Title: Canis lupus SHMT1 (Serine hydroxymethyltransferase) [A0A5F4BRM2]

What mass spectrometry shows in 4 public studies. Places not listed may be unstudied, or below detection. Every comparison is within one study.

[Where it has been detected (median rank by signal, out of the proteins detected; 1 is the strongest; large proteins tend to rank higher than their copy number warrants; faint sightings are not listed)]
- mammary tumor | #610 of 2000 (1 study)
- endothelial colony-forming cells | #2100 of 7200 (1 study)

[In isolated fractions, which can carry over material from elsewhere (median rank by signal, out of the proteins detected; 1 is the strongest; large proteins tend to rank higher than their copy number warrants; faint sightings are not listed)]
- dog uterine stromal cells, extracellular vesicles | #300 of 2200 (1 study)
- duodenum, mucus | #450 of 3300 (1 study)
- jejunum, mucus | #520 of 3500 (1 study)
- ileum, mucus | #600 of 3100 (1 study)
- cecum, mucus | #620 of 2700 (1 study)
- proximal colon, mucus | #870 of 3200 (1 study)
- distal colon, mucus | #930 of 3600 (1 study)